Pachytene checkpoint protein 2 homolog (Trip13) in Mus musculus

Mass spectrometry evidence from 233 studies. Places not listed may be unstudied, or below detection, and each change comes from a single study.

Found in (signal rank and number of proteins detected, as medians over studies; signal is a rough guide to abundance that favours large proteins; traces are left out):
3T3-L1 adipocytes	rank 420 of 3000 (1 study)
mini-oocytes	rank 770 of 6000 (1 study)
primary myoblasts	rank 770 of 6000 (1 study)
calvaria	rank 700 of 4600 (1 study)
spermatocytes	rank 930 of 7000 (1 study)
immortalized macrophages	rank 800 of 4900 (1 study)
forearm bone	rank 1100 of 6400 (1 study)
femur	rank 1100 of 6200 (1 study)
LLC cells	rank 1100 of 5500 (1 study)
spermatogonia	rank 1300 of 7300 (1 study)
pelvis	rank 1200 of 6100 (1 study)
C2C12 cells	rank 1200 of 6100 (2 studies, 520 to 1900)
head	rank 1300 of 5800 (1 study)
pancreatic cancer organoids	rank 1200 of 5100 (1 study)
gastruloids	rank 1300 of 5000 (1 study)
somites	rank 1600 of 7500 (1 study)
blood progenitor cells	rank 1700 of 8300 (1 study)
anterior presomitic mesoderm	rank 1700 of 7500 (1 study)
posterior presomitic mesoderm	rank 1700 of 7400 (1 study)
Th2 cells	rank 1700 of 7200 (2 studies, 1300 to 2000)
tail tendon	rank 960 of 2300 (1 study)
neural stem cells	rank 1600 of 6000 (2 studies, 1300 to 1900)
CD8+ T cells	rank 1700 of 6700 (11 studies, middle half 1500 to 2100)
cytotoxic T cells	rank 1600 of 6600 (5 studies, 1600 to 1900)
B cells	rank 1800 of 7500 (1 study)
full-grown oocytes	rank 1300 of 3800 (2 studies, 850 to 1700)
embryonic stem cells	rank 1500 of 5000 (23 studies, middle half 1400 to 1900)
ML-1 cells	rank 1800 of 7000 (1 study)
Ba/F3 cells	rank 1500 of 4900 (3 studies, 1400 to 1900)
LM3 cells	rank 1600 of 5800 (1 study)
pre-B cells	rank 1200 of 3100 (1 study)
activated splenocytes	rank 1600 of 5000 (1 study)
MutuDC cells	rank 1800 of 6400 (1 study)
Pfa1 cells	rank 1400 of 4100 (1 study)
muscle satellite cells	rank 1200 of 2700 (1 study)
blastocyst	rank 1500 of 4400 (3 studies, 1500 to 3100)
morula	rank 1500 of 4300 (2 studies, 1400 to 1700)
lymph node T cells	rank 1900 of 7000 (1 study)
hematopoietic progenitor cells	rank 1900 of 6600 (1 study)
MII oocytes	rank 1700 of 5200 (3 studies, 1400 to 2200)
8-cell embryo	rank 1500 of 3900 (2 studies, 1400 to 1600)
MEF cells	rank 1700 of 5100 (1 study)
T-cell blasts	rank 1600 of 4100 (1 study)
fetal liver HSPCs	rank 1500 of 3800 (1 study)
AML12 cells	rank 1800 of 5600 (2 studies, 1600 to 2000)
neocortex	rank 1700 of 5100 (1 study)
embryonic fibroblasts	rank 2000 of 6400 (18 studies, middle half 1300 to 2400)
embryo	rank 1800 of 5400 (2 studies, 1500 to 2100)
iKras PDAC cells	rank 1800 of 5100 (1 study)
B16 cells	rank 1900 of 5600 (1 study)
lung adenocarcinoma cells	rank 1900 of 5500 (1 study)
BV-2 cells	rank 2100 of 6200 (3 studies, 1900 to 2100)
B16-F10 cells	rank 2300 of 7400 (1 study)
small cell lung cancer cells	rank 2000 of 5700 (1 study)
late 2-cell embryo	rank 1900 of 5200 (2 studies, 1600 to 2200)
4-cell embryo	rank 1600 of 3600 (2 studies, 1200 to 2000)
T cells	rank 2200 of 6800 (2 studies, 1600 to 2800)
pancreatic epithelial cells	rank 2000 of 5400 (1 study)
oocytes	rank 1600 of 3600 (4 studies, 920 to 1900)
pancreatic cancer cells	rank 2300 of 7100 (1 study)
testis	rank 2300 of 6600 (6 studies, 1300 to 4600)
lung neutrophils	rank 1800 of 4200 (1 study)
late 1-cell embryo	rank 2000 of 5200 (2 studies, 1700 to 2300)
immortalized bone marrow-derived macrophages	rank 2000 of 5100 (3 studies, 1800 to 3000)
oocytes and preimplantation embryos	rank 1400 of 2600 (1 study)
embryo head	rank 2400 of 7400 (1 study)
pluripotent stem cells	rank 2400 of 7000 (1 study)
reticulocytes	rank 1300 of 1900 (1 study)
bone marrow	rank 2400 of 6200 (3 studies, 1700 to 2900)
CT26 cells	rank 1400 of 2100 (1 study)
2-cell embryo	rank 1400 of 2200 (1 study)
mIMCD-3 cells	rank 2200 of 5100 (2 studies, 1900 to 2400)
Pfa1 embryonic fibroblasts	rank 1600 of 2800 (1 study)
muscle stem cells	rank 2500 of 6900 (1 study)
Hoxb8-derived neutrophils	rank 1900 of 3900 (1 study)
spinal cord stem cell cultures	rank 2700 of 7700 (1 study)
bone marrow neutrophils	rank 2000 of 4000 (3 studies, 1600 to 2500)
CLU177 cells	rank 2000 of 4100 (1 study)
Neuro-2a cells	rank 2700 of 7200 (2 studies, 1700 to 3800)
cardiac outflow tract	rank 2600 of 6200 (1 study)
round spermatids	rank 2600 of 6100 (2 studies, 2300 to 2800)
bone marrow pro/pre-B cells	rank 2200 of 4200 (1 study)
IMG microglial cells	rank 2900 of 7700 (2 studies, 2400 to 3500)
blood myeloid cells	rank 2600 of 6000 (1 study)
RAW264.7 cells	rank 2500 of 5300 (3 studies, 1900 to 2500)
1-cell embryo	rank 1700 of 2500 (1 study)
N9 microglia	rank 2700 of 6300 (1 study)
Th17 cells	rank 1900 of 3100 (1 study)
retinal progenitor cells	rank 2400 of 4700 (1 study)
Hepa 1-6 cells	rank 2700 of 6100 (2 studies, 2400 to 3000)
NSC-34 cells	rank 2800 of 6300 (1 study)
NIH-3T3 cells	rank 2400 of 4900 (5 studies, 1800 to 3100)
Hoxb8 progenitor cells	rank 2400 of 4800 (1 study)
intestinal organoids	rank 2500 of 5300 (2 studies, 2100 to 3000)
BMA3.1A7 cells	rank 2600 of 5500 (1 study)
γδT17 cells	rank 2800 of 6100 (1 study)
AML cells	rank 2600 of 5600 (1 study)
embryonic cerebral cortex	rank 2800 of 6200 (2 studies, 2500 to 3100)
cerebral cortex	rank 2500 of 5000 (2 studies, 1900 to 3100)
CD4+ T cells	rank 3000 of 7100 (5 studies, 1700 to 4500)
MH22a cells	rank 2900 of 6300 (1 study)
colon epithelial cells	rank 2800 of 6200 (2 studies, 1300 to 4400)
thymus	rank 3200 of 7900 (2 studies, 3000 to 3400)
J774A.1 cells	rank 2900 of 5900 (1 study)
bone marrow inflammatory monocytes	rank 3100 of 6700 (1 study)
bone marrow monocytes	rank 2400 of 4100 (1 study)
bone marrow-derived macrophages	rank 3100 of 6300 (5 studies, 2400 to 3500)
spinal cord macrophages	rank 3600 of 8400 (1 study)
spleen	rank 3500 of 8100 (7 studies, 2300 to 5000)
fibroblasts	rank 3200 of 6400 (2 studies, 2900 to 3400)
hepatoma cells	rank 3800 of 8600 (1 study)
ovary	rank 3700 of 7900 (1 study)
paw skin	rank 3500 of 6900 (2 studies, 2500 to 4500)
tenocytes	rank 3500 of 6200 (1 study)
CGR8 cells	rank 3400 of 6000 (1 study)
colon	rank 4300 of 8800 (3 studies, 4200 to 5000)
cortical neurons	rank 3400 of 5500 (3 studies, 3200 to 4500)
preosteoclasts	rank 3500 of 5600 (1 study)
small intestine	rank 3800 of 6000 (2 studies, 3000 to 4600)
skin fibroblasts	rank 3600 of 5400 (1 study)
cancer-associated fibroblasts	rank 3700 of 5500 (1 study)
kidney	rank 4300 of 7500 (2 studies, 2900 to 5700)
activated B cells	rank 4500 of 7800 (2 studies, 3200 to 5800)
cortical astrocytes	rank 4300 of 6500 (1 study)
large intestine	rank 4700 of 7300 (1 study)
liver	rank 4600 of 6800 (5 studies, 3000 to 6000)
lung fibroblasts	rank 4900 of 7100 (1 study)

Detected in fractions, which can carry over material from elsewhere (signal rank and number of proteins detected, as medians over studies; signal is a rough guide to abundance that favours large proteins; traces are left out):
mesothelial cells, cytosol	rank 890 of 4200 (1 study)
C2C12 cells, cytoplasm	rank 1300 of 6900 (1 study)
bone marrow, cytoplasm	rank 1400 of 7300 (1 study)
stem cells, chromatin	rank 1200 of 4600 (1 study)
bone marrow neutrophils, neutrophil extracellular traps	rank 1300 of 4600 (1 study)

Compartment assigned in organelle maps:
cytosol	E14TG2a cells

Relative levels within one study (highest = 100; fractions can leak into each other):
morula 100, blastocyst 90, 8-cell embryo 70, 4-cell embryo 50, down to late 1-cell embryo 38
BV-2 cells 100
paw skin 100
fractions of neural stem cells: cytosol 100, whole 69, nucleus 21
fractions of 4T1 cells: large extracellular vesicles 100, blebbisomes 89, small extracellular vesicles 65, 2800 g pellet 31, down to motile vesicles 21

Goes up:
LPS + IL-4 stimulation vs naive — primary B cells from mouse lymph nodes, activated in culture — 6.2× (n=3)
activated vs naive — primary B cells from mouse lymph nodes — 7.6× (n=3)
LPS and IL-4 (24 h) vs naive — CD19+ B cells sorted from lymph nodes of adult C57BL/6 mice — 7.3× (n=3)
TLR9 ligand added vs none, in wild-type B cells stimulated with anti-IgM and anti-CD40 — splenic CD23+ B cells from mice, purified and stimulated in vitro — 1.3× (n=4)
TLR9 ligand added vs none, in Rock1 knockout B cells stimulated with anti-IgM and anti-CD40 — splenic CD23+ B cells from mice, purified and stimulated in vitro — 1.3× (n=4)
anti-CD40 (40 h) vs naive — B cells purified from lymph nodes of adult C57BL/6 mice — 7.5× (n=3)
anti-CD40 + IL-4 (40 h) vs naive — B cells purified from lymph nodes of adult C57BL/6 mice — 23× (n=3)
anti-IgM (40 h) vs naive — B cells purified from lymph nodes of adult C57BL/6 mice — 35× (n=3)
anti-IgM + anti-CD40 (40 h) vs naive — B cells purified from lymph nodes of adult C57BL/6 mice — 43× (n=3); this study has 2 more such comparisons
blastocyst vs full-grown oocyte — blastocysts from C57BL/6J female x PWK/PhJ male mice, cultured in vitro from 8-cell embryos vs full-grown oocytes of C57BL/6J female mice — 1.9× (n=2)
CD3/CD28 stimulation for 48 h vs not stimulated, Foxk1 knockout — CD8+ T cells from wild-type mice — 13× (n=4)
DSS colitis day 10 vs healthy — decellularized extracellular matrix of colon from mice — 3.4× (n=5)
CDAHFD vs regular chow — liver of mice — quantified only in CDAHFD (n=6)
hepatocyte-specific Atg7 knockout vs control — cytoplasmic fraction of livers from 3-month-old C57BL/6 mice — 11×
siRNA knockdown vs negative control siRNA — cultured NG2-positive pericytes from mouse skin — 1.5× (n=3)

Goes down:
Eif4a1 knockout vs wild type — splenic B cells from Cd23-cre mice activated for 24 h on CD40L-expressing feeder cells with IL-4 — 1.8× (n=3)
rapamycin vs no rapamycin, both with anti-IgM + anti-CD40 + IL-4 — primary B cells from mouse lymph nodes, activated in culture — 2.8× (n=3)
MYCi361 vs untreated, both activated — primary B cells from mouse lymph nodes — 2.9× (n=3)
Zbed6 knockout vs wild type — C2C12 mouse myoblast cells — 1.5×
Acly shRNA knockdown vs control — mouse C3H10T1/2 cells — 1.6× (n=3)
CYLD-deficient vs wild-type, day 3 of reprogramming — mouse embryonic fibroblasts and early iPSC colonies during reprogramming with Yamanaka factors — 1.8× (n=3)
transfected Kdo2-lipid A (1 ng/mL, 24 h) vs untreated — immortalized bone-marrow-derived macrophages from mice — 1.5× (n=3)
Pam3CSK4 priming then transfected Kdo2-lipid A vs untreated — immortalized bone-marrow-derived macrophages from mice — 1.6× (n=3)
Pam3CSK4 priming then transfected lipid IVa vs untreated — immortalized bone-marrow-derived macrophages from mice — 1.6× (n=3)
differentiated enterocyte-like state (Wnt inhibition with IWP-2) vs crypt-like state (Wnt stimulation with CHIR99021) — mini-gut organoids grown from mouse Lgr5+ intestinal stem cells in Matrigel — 1.5× (n=3)
differentiated (Wnt inhibition, IWP-2) vs crypt-like (Wnt stimulation, CHIR99021) — mini-gut organoids grown in Matrigel from mouse Lgr5+ intestinal stem cells — 1.5× (n=3)
4 weeks vs 1 week of age — kidney of C57BL/6J mice — 2.9× (n=10)
postnatal day 1 vs embryonic day 15.5, wild type — whole lenses of postnatal day 1 C57BL/6J mice vs whole lenses of embryonic day 15.5 C57BL/6J mice — 1.6× (n=3)
4 weeks vs 1 week of age — liver of C57BL/6J mice — quantified only in 1 week (n=10)
450 mOsm/l medium vs 350 mOsm/l control, both at 37 °C — quiescent primary lung fibroblasts from mice, grown to confluence in culture — 1.3× (n=2)
32 °C vs 37 °C, both in 350 mOsm/l medium — quiescent primary lung fibroblasts from mice, grown to confluence in culture — 1.3× (n=2)
IgE and IL-4 vs untreated — cultured primary mouse mast cells — 1.7× (n=4)
tirapazamine-resistant subline (kept in 5 µM tirapazamine) vs parental line — mouse MH22a hepatoma cells — 1.6× (n=3)
E15.5 vs E14 — neocortex lysate of CD-1 mice — 1.7× (n=3)
P0 vs E17 — neocortex lysate of CD-1 mice — 1.8× (n=3)
postnatal day 5 vs day 2 — oocytes isolated from mouse ovaries — 1.6× (n=6)
ERK inhibitor (24 h) vs DMSO — primary myoblasts isolated from mouse gastrocnemius muscle and expanded in culture — quantified only in DMSO control (n=3)
Ube2h conditional knockout (Vav1-Cre) vs wild type — sorted blood reticulocytes of mice — 1.4× (n=3)
4 weeks vs 1 week of age — spleen of C57BL/6J mice — 1.8× (n=10)
fluvastatin pre-treatment vs none, both LPS + IL-4 in cholesterol-free medium — splenic B cells from adult C57BL/6J mice — 1.6× (n=4)
cold (5 °C) vs thermoneutral (30 °C), 3 weeks — subcutaneous white adipose tissue of male C57BL/6J mice — quantified only in sWAT thermoneutral (n=5)

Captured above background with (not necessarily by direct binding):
CD5-OST pull-down vs wild-type control pull-down, not stimulated — Strep-Tactin pull-downs from short-term expanded primary CD4+ T cells of mice — 2.7× (n=3)
CD5-OST pull-down vs wild-type control pull-down, anti-CD3 and anti-CD4 stimulation for 30 s — Strep-Tactin pull-downs from short-term expanded primary CD4+ T cells of mice — 4.2× (n=3)
CD5-OST pull-down vs wild-type control pull-down, anti-CD3 and anti-CD4 stimulation for 120 s — Strep-Tactin pull-downs from short-term expanded primary CD4+ T cells of mice — 2.9× (n=3)
CD5-OST pull-down vs wild-type control pull-down, anti-CD3 and anti-CD4 stimulation for 300 s — Strep-Tactin pull-downs from short-term expanded primary CD4+ T cells of mice — 3.8× (n=3)
ATG7(2) pull-down vs empty vector pull-down — anti-FLAG pull-downs from Atg7 knockout mouse embryonic fibroblasts — 3.2× (n=3)
RHOT1/RHOT2 pull-down vs GFP alone — anti-His pull-downs of His-RHOT1 and His-RHOT2 from mouse left ventricle lysate vs anti-His pull-downs of His-GFP from mouse left ventricle lysate — quantified only in RHOT1/2 bait (n=3)

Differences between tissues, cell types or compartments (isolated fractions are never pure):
MoVes vs small EVs — extracellular vesicles from mouse 4T1 breast cancer cells — 2.8× lower (n=3)
MoVes vs large EVs — extracellular vesicles from mouse 4T1 breast cancer cells — 5.6× lower (n=3)
nucleus vs whole cell input — mouse neural stem cells — 3.3× lower (n=4)
nucleus vs cytosol — mouse neural stem cells — 4.7× lower (n=4)
pDC vs cDC1 — Mus musculus — 1.8× lower (n=4)
pDC vs cDC2 — Mus musculus — 2× lower (n=4)
TIS vs parental cell lysate — Mus musculus T-cell blasts — 6.8× lower (n=3)
exosomes vs parental cell lysate — Mus musculus T-cell blasts — 46× lower (n=3)
TIS vs parental cell lysate — Mus musculus T-cell blasts — 7.3× lower (n=3)
exosomes vs parental cell lysate — Mus musculus T-cell blasts — 6.1× lower (n=3)